## fadE10 – Probable acyl-CoA dehydrogenase FadE10 in Mycobacterium tuberculosis [P9WQF7]

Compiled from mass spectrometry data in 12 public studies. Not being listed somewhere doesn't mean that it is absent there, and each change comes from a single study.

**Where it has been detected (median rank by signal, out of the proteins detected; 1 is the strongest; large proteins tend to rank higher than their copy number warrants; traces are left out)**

* cultured cells [no. 86 of 2000 (11 studies, middle half 75 to 140)]

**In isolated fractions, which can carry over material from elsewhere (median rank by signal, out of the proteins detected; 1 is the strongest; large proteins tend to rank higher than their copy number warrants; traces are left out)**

* cultured cells, inner membrane domain [no. 61 of 570 (1 study)]
* cultured cells, culture medium [no. 130 of 780 (1 study)]